Proximity partners of CPEB4-BirA versus BirA alone in progesterone-treated Xenopus laevis oocytes

Xenopus laevis stage VI oocytes were injected with mRNA for CPEB4 fused to the biotin ligase BirA, or for BirA alone. The oocytes were kept in biotin and stimulated with progesterone to resume meiosis, and biotinylated proteins were then purified on streptavidin and identified by mass spectrometry. CPEB4 belongs to the CPEB2–4 subfamily, whose members are controlled by multiple proline-directed phosphorylations that govern their liquid–liquid phase separation.

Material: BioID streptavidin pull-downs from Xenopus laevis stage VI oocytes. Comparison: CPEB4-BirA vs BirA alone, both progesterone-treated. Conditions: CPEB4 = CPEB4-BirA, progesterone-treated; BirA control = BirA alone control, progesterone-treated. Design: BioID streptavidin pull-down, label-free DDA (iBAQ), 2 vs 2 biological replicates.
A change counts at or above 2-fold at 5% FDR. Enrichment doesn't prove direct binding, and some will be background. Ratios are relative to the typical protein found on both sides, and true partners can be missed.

Of 499 proteins compared, 2 were enriched.

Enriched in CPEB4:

| gene name | accession | description | fold change |
| --- | --- | --- | --- |
| XELAEV_18021417mg | A0A1L8GV75 | Cytoplasmic polyadenylation element binding protein 4 S homeolog isoform X2 | 420x |
| tpr | Q5EE04 | Nucleoprotein TPR | 16x |

The strongest signal is CPEB4 itself, which the fused ligase labels heavily; its peptides may partly overlap with those of the closely related CPEB2 and CPEB3. Apart from the bait, the nuclear-pore protein TPR is enriched. With two replicates per condition, few proximal proteins of CPEB4 pass the significance threshold in maturing oocytes.